# Human proteins captured by an immobilized DDR1 phosphotyrosine-484 peptide versus blocked beads

A synthetic peptide around phosphorylated tyrosine 484 of the collagen receptor kinase DDR1 was coupled to beads. The beads were incubated with a pooled lysate of four human cell lines: Jurkat T-leukaemia, MCF-7 breast cancer, MV4-11 myeloid leukaemia and SK-N-BE(2) neuroblastoma. Bound proteins were compared with those retained by beads blocked without peptide. Phosphotyrosine sites are read mainly by proteins carrying SH2 or PTB domains, and this peptide served as the study's positive-control bait.

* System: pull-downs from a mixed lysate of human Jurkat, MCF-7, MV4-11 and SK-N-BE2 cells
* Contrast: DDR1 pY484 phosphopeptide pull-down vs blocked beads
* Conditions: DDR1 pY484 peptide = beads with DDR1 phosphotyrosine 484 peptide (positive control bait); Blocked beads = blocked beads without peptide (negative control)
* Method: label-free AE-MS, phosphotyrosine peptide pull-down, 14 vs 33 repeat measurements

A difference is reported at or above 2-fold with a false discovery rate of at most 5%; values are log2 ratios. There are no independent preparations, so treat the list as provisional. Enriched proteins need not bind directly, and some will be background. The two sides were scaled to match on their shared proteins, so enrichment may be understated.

Of 1919 proteins compared, 64 were enriched.

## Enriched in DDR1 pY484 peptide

| Gene | Log2 ratio | q |
| --- | --- | --- |
| CRK | +9.2 | 2e-18 |
| CRKL | +7.6 | 2e-19 |
| RASA1 | +6.9 | 7e-14 |
| PLCG1 | +5.3 | 3e-15 |
| FBXO31 | +5.3 | 8e-09 |
| VAV2 | +4.3 | 1e-09 |
| VAV3 | +4.3 | 6e-14 |
| CUL1 | +3.6 | 6e-10 |
| HDAC6 | +2.9 | 6e-05 |
| POLR2A | +2.8 | 0.02 |
| CSK | +2.8 | 0.0001 |
| SDHA | +2.3 | 9e-11 |
| AMPD2 | +2.2 | 0.004 |
| DNPEP | +2.2 | 7e-09 |
| NUDT16L1 | +2.2 | 0.002 |
| PDCD2L | +2.1 | 0.03 |
| DEK | +1.9 | 0.003 |
| PDCD6 | +1.9 | 7e-09 |
| PCMT1 | +1.9 | 0.0003 |
| ZC3HAV1L | +1.8 | 0.01 |
| RCC2 | +1.8 | 0.0003 |
| OPA1 | +1.8 | 1e-05 |
| ARPIN | +1.8 | 0.05 |
| MYBBP1A | +1.7 | 0.02 |
| PEF1 | +1.7 | 0.0007 |
| HDAC10 | +1.7 | 0.007 |
| FARSB | +1.7 | 0.0001 |
| MIF | +1.6 | 0.0004 |
| CBS | +1.6 | 0.0008 |
| MCM5 | +1.5 | 0.0004 |
| FMC1 | +1.5 | 0.02 |
| ARGLU1 | +1.5 | 0.0003 |
| SRRT | +1.5 | 0.002 |
| SKP1 | +1.5 | 0.03 |
| STEEP1 | +1.5 | 0.02 |
| CARS1 | +1.5 | 0.03 |
| NUCKS1 | +1.4 | 0.02 |
| EIF5B | +1.4 | 0.03 |
| IAH1 | +1.4 | 0.01 |
| CFDP1 | +1.3 | 0.03 |
| BOLA2 | +1.3 | 0.05 |
| NASP | +1.3 | 0.02 |
| GART | +1.3 | 0.03 |
| PCYT1A | +1.3 | 0.02 |
| CTPS1 | +1.3 | 0.01 |
| PFN2 | +1.3 | 0.01 |
| TRMT2A | +1.3 | 0.03 |
| DUT | +1.3 | 0.0001 |
| DDX41 | +1.3 | 0.01 |
| PSME2 | +1.2 | 0.007 |
| CNN2 | +1.2 | 0.01 |
| PSME1 | +1.2 | 0.0006 |
| GSR | +1.2 | 0.0004 |
| PUF60 | +1.2 | 0.03 |
| SPC24 | +1.2 | 0.02 |
| SEC23B | +1.2 | 2e-05 |
| FARSA | +1.1 | 0.0007 |
| ENY2 | +1.1 | 0.005 |
| SRSF3 | +1.1 | 0.005 |
| U2AF1/U2AF1L4 | +1.1 | 0.04 |
| CFAP20 | +1.1 | 0.02 |
| SEC23A | +1.1 | 0.02 |
| CTSD | +1.1 | 0.01 |
| BUB3 | +1.1 | 0.03 |

Most of the strongest binders are SH2-domain proteins: the adapters CRK and CRKL, the Ras GAP RASA1, phospholipase C-gamma1 and the Rho exchange factors VAV2 and VAV3; the SH2-containing kinase CSK is also enriched. F-box protein FBXO31 and cullin-1 enrich together, which fits co-capture of an SCF ubiquitin-ligase complex. Many of the weaker gains are housekeeping enzymes and may reflect nonspecific retention. The replicates are technical repeats of pull-downs from the same pooled lysate, not independent biological samples.